# Vaccinia virus OPG070 – Protein OPG070

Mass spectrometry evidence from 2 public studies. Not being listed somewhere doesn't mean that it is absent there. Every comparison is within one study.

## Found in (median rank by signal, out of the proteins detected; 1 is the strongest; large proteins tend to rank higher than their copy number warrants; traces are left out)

- HFFF-TERT fibroblasts (Homo sapiens with Vaccinia virus)  no. 2300 of 7200 (1 study)

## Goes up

- human HFFF-TERT fibroblasts | vaccinia virus 4 h vs 18 h mock | 1.7-fold (n=3)
- human HFFF-TERT fibroblasts | vaccinia virus 6 h vs 18 h mock | 4.9-fold (n=3)
- human HFFF-TERT fibroblasts | vaccinia virus 8 h vs 18 h mock | 9.1-fold (n=3)
- human HFFF-TERT fibroblasts | vaccinia virus 12 h vs 18 h mock | 15-fold (n=3); this study has 2 more such comparisons
- human PANC-1 pancreatic carcinoma cells | vvDD-IL15 vaccinia virus infection vs mock | 3.7-fold (n=4)
- human PANC-1 pancreatic carcinoma cells | vvDD-IL2 vaccinia virus infection vs mock | 3.4-fold (n=4)

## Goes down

- human HFFF-TERT fibroblasts | MG132 (from 2 h after infection) vs no MG132, in vaccinia virus infection at 12 h | 1.7-fold (n=3)

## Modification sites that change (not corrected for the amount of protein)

- S209 phosphorylation (P23372): human PANC-1 pancreatic carcinoma cells | vvDD-IL2 vaccinia virus infection vs mock | 2.4-fold higher (n=4)